== BPTF-associated chromatin complex component 1 (Rnasek), Rattus norvegicus ==

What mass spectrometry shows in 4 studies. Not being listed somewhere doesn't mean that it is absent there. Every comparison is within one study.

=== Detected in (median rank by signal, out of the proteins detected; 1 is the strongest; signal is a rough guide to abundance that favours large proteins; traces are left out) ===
• lung | rank 2600 of 5100 (1 study)
• INS-1E cells | rank 3800 of 10000 (1 study)
• atrial cardiomyocytes | rank 2700 of 4400 (1 study)
• testis | rank 3300 of 5600 (1 study)
• kidney | rank 4000 of 6200 (2 studies, 3200 to 4900)

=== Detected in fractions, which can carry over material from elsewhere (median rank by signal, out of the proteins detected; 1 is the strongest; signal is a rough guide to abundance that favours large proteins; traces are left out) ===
• INS-1E cells, membranes | rank 2500 of 9300 (1 study)

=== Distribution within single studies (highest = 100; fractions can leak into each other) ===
• fractions of INS-1E cells: membranes 100, cytoplasm 68, whole 61, nucleus 43

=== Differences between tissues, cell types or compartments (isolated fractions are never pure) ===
• nucleus vs total lysate — Rattus norvegicus INS-1E cells — 1.5-fold lower (n=3)